**Proximity partners of human PRICKLE3 in HEK293 T-REx cells by miniTurboID biotinylation (1 to 212 of 848)**

PRICKLE3 belongs to the Prickle family of LIM-domain proteins in the Wnt/planar cell polarity pathway, which partner with the four-pass membrane proteins VANGL1 and VANGL2. HEK293 T-REx cells inducibly expressed PRICKLE3 fused to the miniTurboID biotin ligase and were labelled with biotin. Streptavidin pull-downs were compared with those from cells expressing the ligase alone.

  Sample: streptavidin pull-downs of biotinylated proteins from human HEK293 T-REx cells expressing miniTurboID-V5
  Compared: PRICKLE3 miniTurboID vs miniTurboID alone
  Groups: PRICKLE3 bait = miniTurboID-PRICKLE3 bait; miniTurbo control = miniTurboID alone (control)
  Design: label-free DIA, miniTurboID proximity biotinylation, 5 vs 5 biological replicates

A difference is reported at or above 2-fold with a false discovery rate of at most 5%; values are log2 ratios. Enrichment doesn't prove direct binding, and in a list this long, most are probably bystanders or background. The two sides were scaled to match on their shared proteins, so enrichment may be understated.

Of 4636 proteins tested, 848 were enriched.

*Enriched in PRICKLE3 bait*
Vang-like protein 2 (VANGL2): +7.7, q=1e-11; Vang-like protein 1 (VANGL1): +7.0, q=1e-11; Cadherin EGF LAG seven-pass G-type receptor 2 (CELSR2): +5.3, q=2e-07; Multiple C2 and transmembrane domain-containing protein 2 (MCTP2): +4.5, q=6e-10; Erbin (ERBIN): +4.5, q=5e-10; Leucine-rich repeat-containing protein 7 (LRRC7/ERBIN): +4.3, q=1e-09; Heat shock protein beta-1 (HSPB1): +4.3, q=8e-09; Serine/threonine-protein phosphatase 4 regulatory subunit 4 (PPP4R4): +3.9, q=7e-08; Ubiquitin carboxyl-terminal hydrolase 31 (USP31): +3.8, q=7e-08; Disks large homolog 5 (DLG5): +3.8, q=2e-07; Gamma-tubulin complex component 6 (TUBGCP6): +3.7, q=1e-07; Kin of IRRE-like protein 1 (KIRREL1): +3.4, q=7e-09; Protein scribble homolog (SCRIB): +3.4, q=5e-09; Ubiquitin carboxyl-terminal hydrolase 54 (USP54): +3.3, q=3e-09; Colorectal mutant cancer protein (MCC): +3.3, q=9e-08; Plakophilin-4 (PKP4): +3.3, q=2e-07; 1-phosphatidylinositol 4,5-bisphosphate phosphodiesterase eta-1 (PLCH1): +3.3, q=4e-08; Storkhead-box protein 2 (STOX2): +3.3, q=4e-07; Eukaryotic initiation factor 4A-II (EIF4A2): +3.1, q=4e-08; Ephrin type-A receptor 7 (EPHA7): +3.0, q=2e-07; Pleckstrin homology domain-containing family A member 7 (PLEKHA7): +3.0, q=2e-08; Dynein axonemal light chain 4 (DNAL4): +3.0, q=2e-07; Uveal autoantigen with coiled-coil domains and ankyrin repeats (UACA): +3.0, q=4e-07; E3 ubiquitin-protein ligase synoviolin (SYVN1): +3.0, q=0.0001; Apoptosis-stimulating of p53 protein 1 (PPP1R13B): +2.9, q=3e-08; Kinesin-like protein KIF26B (KIF26B): +2.9, q=1e-05; Pleckstrin homology domain-containing family A member 6 (PLEKHA6): +2.9, q=5e-08; Membralin (TMEM259): +2.8, q=8e-07; Rhomboid domain-containing protein 3 (RHBDD3): +2.7, q=2e-07.
Endosomal/lysosomal proton channel TMEM175 (TMEM175): +2.7, q=6e-06; Ceramide synthase 5 (CERS5): +2.7, q=6e-06; Protein sidekick-1 (SDK1): +2.7, q=1e-07; Histone-arginine methyltransferase CARM1 (CARM1): +2.7, q=8e-07; Lactadherin (MFGE8): +2.7, q=1e-05; Inactive tyrosine-protein kinase transmembrane receptor ROR1 (ROR1): +2.7, q=5e-08; SRC kinase signaling inhibitor 1 (SRCIN1): +2.6, q=6e-05; Ankyrin repeat domain-containing protein 26 (ANKRD26): +2.6, q=6e-07; Zinc finger protein 90 homolog (ZFP90): +2.6, q=1e-05; Nidogen-1 (NID1): +2.6, q=8e-07; Transmembrane emp24 domain-containing protein 4 (TMED4): +2.6, q=2e-06; Catenin beta-1 (CTNNB1): +2.6, q=9e-09; Cadherin-2 (CDH2): +2.6, q=2e-08; Leucine zipper putative tumor suppressor 2 (LZTS2): +2.6, q=2e-07; Rho GTPase-activating protein 21 (ARHGAP21): +2.6, q=7e-08; Sickle tail protein homolog (KIAA1217): +2.6, q=1e-07; Baculoviral IAP repeat-containing protein 2 (BIRC2): +2.6, q=2e-07; Endoplasmic reticulum metallopeptidase 1 (ERMP1): +2.5, q=3e-06; Pleckstrin homology-like domain family B member 2 (PHLDB2): +2.5, q=1e-06; Neuronal calcium sensor 1 (NCS1): +2.5, q=0.0002; Transmembrane 9 superfamily member 4 (TM9SF4): +2.5, q=6e-07; Ras-related protein Rab-32 (RAB32): +2.5, q=1e-05; Atrophin-1 (ATN1): +2.5, q=1e-08; Roundabout homolog 2 (ROBO2): +2.4, q=1e-06; Protein O-mannosyl-transferase 2 (POMT2): +2.4, q=1e-05; Zinc finger protein 765 (ZNF765): +2.4, q=0.0004; Dol-P-Man:Man(5)GlcNAc(2)-PP-Dol alpha-1,3-mannosyltransferase (ALG3): +2.4, q=9e-07; Reduced folate transporter (SLC19A1): +2.4, q=6e-06; Glia-derived nexin (SERPINE2): +2.4, q=0.002.
TGF-beta-activated kinase 1 and MAP3K7-binding protein 2 (TAB2): +2.4, q=1e-08; Volume-regulated anion channel subunit LRRC8C (LRRC8C): +2.4, q=6e-07; Long-chain fatty acid transport protein 3 (SLC27A3): +2.4, q=4e-08; Afadin (AFDN): +2.4, q=2e-07; Dystonin (DST): +2.4, q=6e-06; Autism susceptibility gene 2 protein (AUTS2): +2.4, q=9e-08; Annexin A7 (ANXA7): +2.3, q=2e-06; E3 ubiquitin-protein ligase ARIH1 (ARIH1): +2.3, q=4e-05; Mitochondrial glutathione transporter SLC25A40 (SLC25A40): +2.3, q=6e-05; NADH-ubiquinone oxidoreductase chain 4 (MT-ND4): +2.3, q=3e-05; Exophilin-5 (EXPH5): +2.3, q=3e-05; RNA-binding protein MEX3D (MEX3D): +2.3, q=2e-05; Pecanex-like protein 3 (PCNX3): +2.3, q=5e-07; Homeodomain-interacting protein kinase 2 (HIPK2): +2.3, q=1e-06; Ras GTPase-activating protein nGAP (RASAL2): +2.3, q=6e-07; Protein S100-A8 (S100A8): +2.3, q=0.03; V-type proton ATPase subunit d 1 (ATP6V0D1): +2.3, q=6e-06; Transmembrane emp24 domain-containing protein 7 (TMED7): +2.2, q=1e-06; E3 ubiquitin-protein ligase HUWE1 (HUWE1): +2.2, q=2e-05; Nuclear envelope integral membrane protein 1 (NEMP1): +2.2, q=1e-05; Synaptogyrin-2 (SYNGR2): +2.2, q=9e-06; Protein C-mannosyl-transferase DPY19L3 (DPY19L3): +2.2, q=0.0004; Ubiquitin carboxyl-terminal hydrolase 9X (USP9X): +2.2, q=5e-06; Diacylglycerol O-acyltransferase 1 (DGAT1): +2.2, q=0.002; Etoposide-induced protein 2.4 homolog (EI24): +2.2, q=5e-07; Adenomatous polyposis coli protein (APC): +2.2, q=1e-05; Netrin receptor UNC5B (UNC5B): +2.2, q=0.0002; Pleckstrin homology domain-containing family A member 5 (PLEKHA5): +2.2, q=9e-08; Acyl-CoA (8-3)-desaturase (FADS1): +2.2, q=5e-08.
DNA polymerase delta subunit 2 (POLD2): +2.2, q=2e-07; Protein cereblon (CRBN): +2.2, q=6e-06; Isochorismatase domain-containing protein 2 (ISOC2): +2.2, q=0.0002; Calreticulin (CALR): +2.2, q=1e-06; E3 ubiquitin-protein ligase RNF216 (RNF216): +2.2, q=1e-05; Pyruvate kinase PKM (PKM): +2.2, q=0.0001; IgG receptor FcRn large subunit p51 (FCGRT): +2.2, q=1e-05; Guanine nucleotide-binding protein subunit beta-4 (GNB4): +2.2, q=7e-06; iRT_Fusion (iRT-fusion-cRAP): +2.2, q=2e-06; Tubulin--tyrosine ligase-like protein 12 (TTLL12): +2.1, q=2e-07; Guanine nucleotide-binding protein G(I)/G(S)/G(T) subunit beta-2 (GNB2): +2.1, q=7e-07; GTPase NRas (NRAS): +2.1, q=0.0002; Mothers against decapentaplegic homolog 5 (SMAD5): +2.1, q=2e-07; SUN domain-containing protein 1 (SUN1): +2.1, q=1e-05; Signal-induced proliferation-associated 1-like protein 3 (SIPA1L3): +2.1, q=2e-06; Kinesin-like protein KIF24 (KIF24): +2.1, q=0.006; Fibrosin-1-like protein (FBRSL1): +2.1, q=4e-08; Tudor-interacting repair regulator protein (NUDT16L1): +2.1, q=2e-07; Protein TANC2 (TANC2): +2.1, q=1e-06; Zinc finger SWIM domain-containing protein 8 (ZSWIM8): +2.1, q=6e-07; Phosphoenolpyruvate carboxykinase [GTP], mitochondrial (PCK2): +2.1, q=0.0006; Propionyl-CoA carboxylase alpha chain, mitochondrial (PCCA): +2.1, q=0.0001; Ribonuclease 3 (DROSHA): +2.1, q=5e-07; Importin-11 (IPO11): +2.1, q=2e-05; Transmembrane 9 superfamily member 2 (TM9SF2): +2.1, q=2e-07; Serine/threonine-protein kinase VRK1 (VRK1): +2.1, q=8e-07; Transcription factor Sp1 (SP1): +2.1, q=6e-06; Isocitrate dehydrogenase [NADP] cytoplasmic (IDH1): +2.1, q=2e-05; Nuclear factor of activated T-cells, cytoplasmic 4 (NFATC4): +2.1, q=1e-05.
Dedicator of cytokinesis protein 3 (DOCK3): +2.1, q=2e-05; Protein O-glucosyltransferase 2 (POGLUT2): +2.1, q=4e-06; Endoplasmic reticulum lectin 1 (ERLEC1): +2.0, q=1e-06; Annexin A11 (ANXA11): +2.0, q=0.0002; E3 ubiquitin-protein ligase AMFR (AMFR): +2.0, q=2e-06; Protein ERGIC-53 (LMAN1): +2.0, q=2e-05; Membrane-bound acylglycerophosphatidylinositol O-acyltransferase MBOAT7 (MBOAT7): +2.0, q=1e-05; Methylthioribose-1-phosphate isomerase (MRI1): +2.0, q=6e-07; Armadillo-like helical domain-containing protein 3 (ARMH3): +2.0, q=8e-05; Leucine-rich repeat transmembrane protein FLRT2 (FLRT2): +2.0, q=7e-06; Palmitoyltransferase ZDHHC8 (ZDHHC8): +2.0, q=6e-06; 2-oxoglutarate dehydrogenase complex component E1 (OGDH): +2.0, q=0.0002; Phosphatidylinositol 3-kinase regulatory subunit beta (PIK3R2): +2.0, q=2e-06; Constitutive coactivator of PPAR-gamma-like protein 2 (FAM120C): +2.0, q=4e-07; Transmembrane protein 161A (TMEM161A): +2.0, q=1e-06; Gamma-tubulin complex component 3 (TUBGCP3): +2.0, q=5e-07; Plakophilin-2 (PKP2): +2.0, q=3e-06; Probable cysteine--tRNA ligase, mitochondrial (CARS2): +2.0, q=0.0004; F-box only protein 17 (FBXO17): +2.0, q=0.0001; Phosphatidylserine lipase ABHD16A (ABHD16A): +2.0, q=5e-06; Endoplasmic reticulum transmembrane helix translocase (ATP13A1): +2.0, q=3e-06; Lysozyme C (LYZ): +2.0, q=3e-05; Leukotriene A-4 hydrolase (LTA4H): +2.0, q=2e-06; Lipase maturation factor 2 (LMF2): +2.0, q=3e-06; Protein jagunal homolog 1 (JAGN1): +2.0, q=9e-06; Transcription factor Sp3 (SP3): +2.0, q=2e-05; Aconitate hydratase, mitochondrial (ACO2): +2.0, q=8e-05; Calsyntenin-3 (CLSTN3): +2.0, q=7e-06; tRNA wybutosine-synthesizing protein 4 (LCMT2): +2.0, q=3e-06.
Procollagen galactosyltransferase 1 (COLGALT1): +2.0, q=1e-06; Man(5)GlcNAc(2)-PP-dolichol translocation protein RFT1 (RFT1): +2.0, q=1e-05; Leucine-rich repeat protein SHOC-2 (SHOC2): +2.0, q=1e-06; Collagen alpha-1(I) chain (COL1A1): +2.0, q=0.01; Non-receptor tyrosine-protein kinase TYK2 (TYK2): +1.9, q=0.006; Transmembrane protein 131-like (TMEM131L): +1.9, q=5e-05; Neutral alpha-glucosidase AB (GANAB): +1.9, q=3e-06; E3 SUMO-protein ligase RanBP2 (RANBP2): +1.9, q=8e-05; Peptidyl-prolyl cis-trans isomerase A (PPIA): +1.9, q=3e-06; Divergent protein kinase domain 1B (DIPK1B): +1.9, q=7e-05; NADH-cytochrome b5 reductase 1 (CYB5R1): +1.9, q=6e-05; Heterogeneous nuclear ribonucleoprotein H (HNRNPH1): +1.9, q=2e-06; Rho GTPase-activating protein 32 (ARHGAP32): +1.9, q=1e-05; TBC1 domain family member 31 (TBC1D31): +1.9, q=0.002; Argininosuccinate synthase (ASS1): +1.9, q=2e-05; Transmembrane protein 33 (TMEM33): +1.9, q=1e-07; Kelch repeat and BTB domain-containing protein 11 (KBTBD11): +1.9, q=8e-05; Non-selective voltage-gated ion channel VDAC2 (VDAC2): +1.9, q=2e-06; DAZ-associated protein 1 (DAZAP1): +1.9, q=2e-06; Nuclear pore membrane glycoprotein 210 (NUP210): +1.9, q=4e-05; Serine/threonine-protein phosphatase 2A catalytic subunit beta isoform (PPP2CB): +1.9, q=2e-05; Protein transport protein Sec24C (SEC24C): +1.9, q=6e-07; RANBP2-like and GRIP domain-containing protein 8 (RGPD8/RANBP2/RGPD5): +1.9, q=9e-05; Protein FAM171A1 (FAM171A1): +1.9, q=5e-06; Arginine and glutamate-rich protein 1 (ARGLU1): +1.9, q=4e-05; Ceramide synthase 2 (CERS2): +1.9, q=4e-07; Cytohesin-3 (CYTH3/CYTH1): +1.9, q=1e-06; Guanine nucleotide-binding protein G(i) subunit alpha-3 (GNAI3): +1.9, q=2e-06; Dol-P-Glc:Glc(2)Man(9)GlcNAc(2)-PP-Dol alpha-1,2-glucosyltransferase (ALG10): +1.9, q=3e-05.
Girdin (CCDC88A): +1.9, q=6e-05; Proteasome inhibitor PI31 subunit (PSMF1): +1.9, q=6e-07; Importin subunit beta-1 (KPNB1): +1.9, q=0.0002; Cingulin-like protein 1 (CGNL1): +1.9, q=9e-06; tRNA (34-2'-O)-methyltransferase regulator WDR6 (WDR6): +1.9, q=1e-05; Calcium uptake protein 1, mitochondrial (MICU1): +1.8, q=3e-06; Tyrosine-protein phosphatase non-receptor type 14 (PTPN14): +1.8, q=2e-06; Teneurin-4 (TENM4): +1.8, q=0.0002.

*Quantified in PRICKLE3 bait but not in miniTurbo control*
Prickle planar cell polarity protein 3 (PRICKLE3): 5/5 replicates; Protocadherin Fat 3 (FAT3): 5/5 replicates; Cadherin EGF LAG seven-pass G-type receptor 1 (CELSR1): 5/5 replicates; E3 ubiquitin-protein ligase TRIM31 (TRIM31): 4/5 replicates; Prickle-like protein 2 (PRICKLE2): 5/5 replicates; Runt-related transcription factor 2 (RUNX2): 4/5 replicates; NEDD4 family-interacting protein 1 (NDFIP1): 4/5 replicates; Innate immunity activator protein (INAVA): 5/5 replicates; Glucose-6-phosphate exchanger SLC37A4 (SLC37A4): 5/5 replicates; UPF0606 protein KIAA1549 (KIAA1549): 5/5 replicates; V-type proton ATPase 116 kDa subunit a 2 (ATP6V0A2): 5/5 replicates; Transmembrane protein 59 (TMEM59): 4/5 replicates; Guanine nucleotide-binding protein G(z) subunit alpha (GNAZ): 5/5 replicates; Connector enhancer of kinase suppressor of ras 3 (CNKSR3): 5/5 replicates; Protein shisa-8 (SHISA8): 5/5 replicates; Frizzled-3 (FZD3): 5/5 replicates; Teneurin-3 (TENM3): 5/5 replicates; Glycoprotein integral membrane protein 1 (GINM1): 4/5 replicates; APC membrane recruitment protein 1 (AMER1): 5/5 replicates; Rho GTPase-activating protein 22 (ARHGAP22): 5/5 replicates; Gigaxonin (GAN): 5/5 replicates; 2'-5'-oligoadenylate synthase 3 (OAS3): 5/5 replicates; Gamma-glutamylcyclotransferase (GGCT): 4/5 replicates.
Fibulin-5 (FBLN5): 5/5 replicates; [Pyruvate dehydrogenase [acetyl-transferring]]-phosphatase 1, mitochondrial (PDP1): 4/5 replicates; Adhesion G protein-coupled receptor A3 (ADGRA3): 5/5 replicates; Mitochondrial intermediate peptidase (MIPEP): 5/5 replicates; Malonyl-CoA decarboxylase, mitochondrial (MLYCD): 5/5 replicates; Bridge-like lipid transfer protein family member 1 (BLTP1): 5/5 replicates; Solute carrier organic anion transporter family member 2A1 (SLCO2A1): 4/5 replicates.

The strongest enrichment is for VANGL2 and VANGL1, followed by the PCP cadherin CELSR2; CELSR1 and the atypical cadherin FAT3 were detected only with the bait. Polarity scaffolds including SCRIB, DLG5 and ERBIN also stand out, consistent with a place at the plasma membrane and cell junctions. Labelling is by proximity from an overexpressed fusion, so not every enriched protein is a direct binder.